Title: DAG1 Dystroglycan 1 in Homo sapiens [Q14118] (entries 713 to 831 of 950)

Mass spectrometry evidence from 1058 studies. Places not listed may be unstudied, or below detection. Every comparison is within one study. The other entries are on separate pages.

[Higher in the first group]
  BT-549 triple-negative breast cancer cells vs non-tumorigenic MCF-10A cells [human BT-549 breast cancer cells vs human MCF-10A breast epithelial cells]: 2.4-fold (n=9)
  3D culture vs 2D culture [human C3A hepatocellular carcinoma cells]: 4.8-fold (n=3)
  1% O2 vs 20% O2 for 7 days [primary human coronary artery endothelial cells cultured for 7 days]: 2.3-fold (n=5)
  L37AY40A mutant anastellin (30 µM, 24 h) vs untreated [conditioned basal media from primary human coronary artery smooth muscle cells]: 2.6-fold (n=3)
  embryoid body differentiation vs undifferentiated stem cells [embryoid bodies differentiated from human HS980 embryonic stem cells vs human HS980 embryonic stem cells]: 1.8-fold (n=3)
  Barrett's esophagus vs normal esophagus [esophageal biopsies from humans]: 3.5-fold (n=5)
  cPDS vs untreated [human HEK293T cells]: 1.5-fold (n=5)
  LYSET knockout vs wild type [lysosomes purified from human HEK293T cells]: 6.4-fold (n=3)
  day 12 of hepatogenic differentiation vs day 0 undifferentiated [human induced pluripotent stem cells undergoing hepatogenic differentiation]: 3.8-fold (n=4)
  day 12 of HC3X differentiation vs day 0 undifferentiated [human induced pluripotent stem cells undergoing hepatogenic differentiation]: 2.2-fold (n=4)
  day 20 of HC3X differentiation vs day 0 undifferentiated [human induced pluripotent stem cells undergoing hepatogenic differentiation]: 1.8-fold (n=4)
  testosterone, follistatin and myokine cocktail combined vs untreated [human embryonic stem cell-derived skeletal muscle myotubes (GENEA016 line) differentiated in culture]: 2.1-fold (n=3)
  follistatin vs untreated [human embryonic stem cell-derived skeletal muscle myotubes (GENEA016 line) differentiated in culture]: 1.8-fold (n=3)
  RSL3 vs vehicle (DMSO) [human HT-1080 fibrosarcoma cells]: 1.3-fold (n=3)
  induced hepatocytes vs iPSCs, both control [induced hepatocytes differentiated from human iPSCs in culture vs human induced pluripotent stem cells]: 2.1-fold (n=5)
  day 15 vs day 9 of differentiation [human iPSC-derived NGN2-induced glial-free excitatory neurons (igNeurons) differentiated from iPSCs]: 1.6-fold (n=3)
  day 60 vs day 5 of maturation, cTnC D65A mutant [human iPSC-derived cardiomyocytes]: 2.9-fold (n=3)
  day 7 of differentiation vs day 0 iPSCs [human Ff-I01 iPSCs differentiated into hepatocyte-like cells in 2D culture]: 2.6-fold (n=3)
  day 9 of differentiation vs day 0 iPSCs [human Ff-I01 iPSCs differentiated into hepatocyte-like cells in 2D culture]: 2.7-fold (n=3)
  day 11 of differentiation vs day 0 iPSCs [human Ff-I01 iPSCs differentiated into hepatocyte-like cells in 2D culture]: 4.2-fold (n=3)
  day 13 of differentiation vs day 0 iPSCs [human Ff-I01 iPSCs differentiated into hepatocyte-like cells in 2D culture]: 5.7-fold (n=3); this study has 2 more such comparisons
  pitavastatin (24 h) vs DMSO, in BRAF-inhibitor resistant cells [human K029A melanoma cells]: 2-fold (n=3)
  chronic BRAF-inhibitor resistant vs parental, both DMSO-treated [human K029A melanoma cells]: 1.9-fold (n=3)
  pitavastatin (24 h) vs DMSO, in LacZ-expressing cells [chronically BRAF-inhibitor adapted human K029A melanoma cells]: 1.6-fold (n=3)
  MYLIP knockdown vs non-targeting control [lysosomes isolated by Lyso-IP from human K562 CRISPRi cells (total lysosomal extract)]: 1.3-fold (n=3)
  ATP6V1E1 knockdown vs non-targeting control [lysosomes isolated by Lyso-IP from human K562 CRISPRi cells (total lysosomal extract)]: 2.5-fold (n=3)
  differentiation day 1 (24 h) vs proliferating myoblasts (day -1) [immortalized human KM155C25 skeletal muscle satellite cells]: 1.5-fold (n=3)
  differentiation day 2 (48 h) vs proliferating myoblasts (day -1) [immortalized human KM155C25 skeletal muscle satellite cells]: 2.2-fold (n=3)
  differentiation day 3 (72 h) vs proliferating myoblasts (day -1) [immortalized human KM155C25 skeletal muscle satellite cells]: 2.8-fold (n=3)
  differentiation day 4 (96 h) vs proliferating myoblasts (day -1) [immortalized human KM155C25 skeletal muscle satellite cells]: 2.7-fold (n=3)
  alcohol-related cirrhosis vs healthy liver [RIPA-soluble protein fraction of human liver tissue]: 1.5-fold (n=11)
  MALAT1 knockdown vs negative control [human LM3 hepatocellular carcinoma cells]: 1.7-fold (n=3)
  co-culture with neural progenitor cells vs spheroids alone [human MCF-7 breast cancer cells FACS-sorted from 3D spheroids]: 1.4-fold (n=4)
  PLXNB2 siRNA knockdown vs control siRNA, both as clusters [human MDA-MB-231 breast cancer cells]: 1.7-fold (n=3)
  palbociclib (7 days) vs DMSO, in serum-containing medium [human MDA-MB-231 breast cancer cells]: 2-fold (n=2)
  palbociclib (7 days) vs DMSO, serum-free medium for the last 24 h [human MDA-MB-231 breast cancer cells]: 1.3-fold (n=3)
  HPV8-E7 wild type vs empty vector [culture supernatant of human N/TERT keratinocytes grown on fibronectin]: 1.8-fold (n=6)
  PC3 prostate cancer cells vs benign RWPE-1 cells, both in MEM [human PC3 prostate cancer cells vs human RWPE-1 benign prostate epithelial cells]: 2-fold (n=3)
  day 8 vs day 0 of neuronal induction, 2D culture [human ReNcell neural stem cells differentiated into neurons]: 1.7-fold (n=2)
  day 18 vs day 0 of neuronal induction, 2D culture [human ReNcell neural stem cells differentiated into neurons]: 1.7-fold (n=2)
  day 3 vs day 0 of neuronal induction, 3D culture [human ReNcell neural stem cells differentiated into neurons]: 2.5-fold (n=2)
  day 8 vs day 0 of neuronal induction, 3D culture [human ReNcell neural stem cells differentiated into neurons]: 3.5-fold (n=2)
  day 18 vs day 0 of neuronal induction, 3D culture [human ReNcell neural stem cells differentiated into neurons]: 4.5-fold (n=2)
  FT671 vs DMSO, undifferentiated [human SH-SY5Y neuroblastoma cells]: 2.2-fold (n=3)
  abrocitinib 4 weeks vs before treatment, lesional skin [skin tape strips from adults with moderate-to-severe atopic dermatitis, abrocitinib arm]: 2.2-fold (n=11)
  CDS2 knockout vs control sgRNA [human SK-MEL-2 melanoma cells]: 1.8-fold (n=4)
  MPP8 knockout vs non-targeting control [human SK-N-BE2 neuroblastoma cells expressing Cas9]: 1.6-fold (n=3)
  2% DMSO vs N2B27 medium without DMSO [human naive pluripotent stem cells differentiated in 2D culture toward trophectoderm]: 1.7-fold
  10 µM L41 (72 h) vs untreated [human U251 glioblastoma cells]: 1.5-fold (n=3)
  TNF plus Smac mimetic plus IDN-6556 (3 h) vs untreated [culture supernatant of human U937 cells]: 3.3-fold (n=4)
  CKD stage 5 vs healthy controls [urine of adult people]: 4-fold (n=6)
  CKD stage 5 vs CKD stage 1 [urine of adult people]: 5.9-fold (n=9)
  1 nM R1881 for 28 h vs DMSO [human VCaP prostate cancer cells after 2 days in hormone-deprived medium]: 1.6-fold (n=3)
  severe obesity vs non-obese controls [visceral abdominal adipose tissue of adults]: 1.6-fold (n=16)

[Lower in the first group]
  dBET6-resistant vs parental [human A1847 ovarian cancer cells]: 5-fold (n=4)
  thalidomide-degrader-resistant vs parental [human A1847 ovarian cancer cells]: 12-fold (n=4)
  adrenocortical tumour vs normal adrenal tissue [adrenal gland tissue from children]: 2.3-fold (n=32)
  about 31-33 weeks vs about 20 weeks of gestation [albumin-depleted amniotic fluid from pregnant women]: 1.5-fold (n=7)
  about 31-33 weeks vs about 26 weeks of gestation [albumin-depleted amniotic fluid from pregnant women]: 1.4-fold (n=7)
  triple-negative breast tumor vs matched adjacent non-tumor tissue [surgically resected breast tissue from patients with triple-negative breast cancer]: 2.2-fold (n=9)
  1% blood spike-in vs no blood [cerebrospinal fluid from human donors]: 2.5-fold (n=4)
  subarachnoid hemorrhage vs control [cerebrospinal fluid from human patients]: 1.5-fold (n=4)
  colorectal cancer tumor vs adjacent normal tissue [colon tissue from colorectal cancer patients]: 1.8-fold (n=45)
  interferon gamma (600 ng/ml, 48 h) vs DMSO vehicle control [colorectal cancer patient-derived organoid cells expanded in culture]: 1.8-fold (n=3)
  colorectal adenocarcinoma vs matched benign colonic mucosa [colorectal adenocarcinoma tissue of colorectal cancer patients vs colonic mucosa of colorectal cancer patients]: 2.3-fold (n=15)
  cortical organoids (IDMA medium) vs undifferentiated iPSCs [10-week cortical organoids differentiated from human induced pluripotent stem cells vs human induced pluripotent stem cells (UCLiOO017-A-1 line)]: 2.1-fold (n=3)
  cortical organoids (BrainPhys medium) vs undifferentiated iPSCs [10-week cortical organoids differentiated from human induced pluripotent stem cells vs human induced pluripotent stem cells (UCLiOO017-A-1 line)]: 3.4-fold (n=3)
  CHIP knockout vs wild type, both treated with 17-AAG [human cultured cell line]: 2.1-fold (n=3)
  covalent PIN1 inhibitor CL41 vs DMSO [cultured human cells]: 1.6-fold (n=2)
  covalent PIN1 inhibitor CL71 vs DMSO [cultured human cells]: 1.3-fold (n=2)
  embryoid bodies vs iPSCs [embryoid bodies differentiated from human hi12 iPSCs vs human hi12 induced pluripotent stem cells]: 1.4-fold (n=3)
  neoplastic parenchyma vs histologically healthy acinar parenchyma [microdissected parenchymal regions of pancreas from pancreatic ductal adenocarcinoma patients]: 4.6-fold (n=9)
  TGFB1 (10 ng/mL, 48 h) vs untreated [human HCCLM3 hepatocellular carcinoma cells]: 1.5-fold (n=3)
  BRG1 knockout after 8 months vs early time point [human HCT116 colorectal cancer cells]: 2.3-fold (n=2)
  40 µM berberine vs DMSO control [human HCT116 colon cancer cells]: 2.6-fold (n=3, technical repeats)
  COX6B1 knockout vs wild type [human HEK293 cells]: 1.6-fold (n=3)
  SDHA knockout vs control [human HEK293 cells]: 1.9-fold (n=3)
  hypoxia (1% O2, 1 week) vs normoxia (21% O2) [human HEK293 wild-type cells]: 1.5-fold (n=3)
  POMGNT1 knockout vs wild type [human HEK293T cells]: 2.4-fold (n=5)
  MG132 vs DMSO in complete medium [human HEK293T cells]: 1.8-fold (n=4)
  MG132 vs DMSO in cysteine-free medium [human HEK293T cells]: 1.7-fold (n=4)
  10 µM tebufenpyrad (24 h) vs DMSO solvent control [culture medium of differentiated human HepaRG cells]: 9.1-fold (n=3)
  10 µM tebufenpyrad vs DMSO solvent control, 24 h [culture medium of differentiated human HepaRG cells]: 9.4-fold (n=3)
  HNF4A DNA-binding domain deletion vs wild type, at day 9 [hepatic progenitor cells (day 9 of differentiation) derived from human embryonic stem cells]: 3-fold (n=4)
  HNF4A DNA-binding domain deletion vs wild type, at day 16 [immature hepatocytes (day 16 of differentiation) derived from human embryonic stem cells]: 4.1-fold (n=4)
  vaccinia virus infection (18 h) vs mock [human HFFF-TERT fibroblasts, cell-surface glycoprotein enrichment]: 1.6-fold (n=2)
  HK83 Δtle5 Δglh vs wild-type HK83, both with A. actinomycetemcomitans JP2 [immortalized human gingival keratinocyte HGEK-16 cells]: 2.2-fold (n=6)
  narciclasine (24 h) vs DMSO [human HMC3 microglial cells]: 2-fold (n=3)
  elesclomol with CuCl2 vs vehicle (DMSO) [human HT-1080 fibrosarcoma cells]: 1.3-fold (n=3)
  PSTK knockout vs wild type, both treated with BSO [human HT-1080 cells]: quantified only in wild type + BSO (n=5)
  MERS-CoV infection (24 h) vs mock [human Huh7 hepatoma cells]: 2.8-fold (n=3)
  5 uM alpha-amanitin (24 h) vs DMSO control [secretome (conditioned medium) of human Huh-7 cells]: 1.6-fold (n=2)
  8 uM Bortezomib (4 h) vs untreated, senescent cells [human IMR90 lung fibroblasts]: 1.9-fold (n=4)
  Ngn2-induced neurons (18 days) vs hiPSCs [human hiPSC-derived Ngn2-induced neurons vs human hiPSCs]: 2.3-fold (n=2)
  day 1 vs day 0 of neuronal differentiation [H9 human embryonic stem cells differentiating into induced neurons by NGN2 induction]: 1.8-fold (n=2)
  day 2 vs day 0 of neuronal differentiation [H9 human embryonic stem cells differentiating into induced neurons by NGN2 induction]: 1.6-fold (n=2)
  day 4 vs day 0 of neuronal differentiation [H9 human embryonic stem cells differentiating into induced neurons by NGN2 induction]: 1.5-fold (n=2)
  day 6 vs day 0 of neuronal differentiation [H9 human embryonic stem cells differentiating into induced neurons by NGN2 induction]: 1.8-fold (n=2); this study has 3 more such comparisons
  9 days of differentiation vs undifferentiated iPSCs [human iPSC-derived NGN2-induced glial-free excitatory neurons (igNeurons) differentiated from iPSCs]: 4-fold (n=3)
  day 40 neurons vs undifferentiated iPSCs [human iPSC-derived NGN2-induced glial-free excitatory neurons (igNeurons) differentiated from iPSCs]: 1.8-fold (n=3)
  day 7 of neuronal induction vs undifferentiated iPSCs [human iPSC-derived cells carrying doxycycline-inducible NGN2, cultured feeder-free]: 3.7-fold (n=3)
  day 14 of neuronal induction vs undifferentiated iPSCs [human iPSC-derived cells carrying doxycycline-inducible NGN2, cultured feeder-free]: 2.3-fold (n=3)
  iPSC 201B7 vs parental dermal fibroblasts [human induced pluripotent stem cells 201B7 vs human dermal fibroblasts HDF1388 in culture]: 1.8-fold (n=3)
  aneurysm tissue without thrombus vs control aorta [infrarenal abdominal aorta tissue from human adults]: 3.3-fold (n=5)
  TNFα and IL-1β stimulation (14 days) vs unstimulated [small extracellular vesicles from the supernatant of human iPSC-derived astrocytes]: 3.9-fold (n=5)
  iPSC-derived endothelial cells (day 21) vs undifferentiated iPSCs [human iPSC-derived endothelial cells vs human induced pluripotent stem cells]: 1.9-fold (n=3)
  day 3 of neuronal differentiation vs undifferentiated iPSCs [human KOLF2.1J iPSCs differentiated into neurons in culture]: 2.4-fold (n=5)
  day 7 of neuronal differentiation vs undifferentiated iPSCs [human KOLF2.1J iPSCs differentiated into neurons in culture]: 3.9-fold (n=5)
  day 10 of neuronal differentiation vs undifferentiated iPSCs [human KOLF2.1J iPSCs differentiated into neurons in culture]: 3.4-fold (n=5)
  day 14 of neuronal differentiation vs undifferentiated iPSCs [human KOLF2.1J iPSCs differentiated into neurons in culture]: 2.5-fold (n=5); this study has 2 more such comparisons
  day 1 vs day 0 of doxycycline-induced NGN3 differentiation [human NGN3-inducible iPSC-derived neurons (NGN3m line) differentiated in culture]: 2.7-fold (n=3)
  day 3 vs day 0 of doxycycline-induced NGN3 differentiation [human NGN3-inducible iPSC-derived neurons (NGN3m line) differentiated in culture]: 2.1-fold (n=3)
  day 5 vs day 0 of doxycycline-induced NGN3 differentiation [human NGN3-inducible iPSC-derived neurons (NGN3m line) differentiated in culture]: 3.1-fold (n=3)
  HSV-1 (MOI 1, 5 days) vs mock infection [human iPSC-derived (KOLF2.1J) neurons differentiated for 21 days]: 1.8-fold (n=3)
  basal-out suspension culture vs Matrigel culture, both in differentiation medium for 6 days [human jejunal enteroids derived from adult stem cells]: 1.8-fold (n=4)
  apical-out suspension culture vs Matrigel culture, both in differentiation medium for 6 days [human jejunal enteroids derived from adult stem cells]: 3.5-fold (n=4)
  erdafitinib-resistant vs parental [human JMSU1 bladder cancer cells]: 2.5-fold (n=3)
  pitavastatin plus GGPP vs pitavastatin alone, in BRAF-inhibitor resistant cells [human K029A melanoma cells]: 2-fold (n=3)
  day 34 vs day 22 of differentiation [kidney organoids differentiated from human induced pluripotent stem cells]: 1.6-fold (n=3)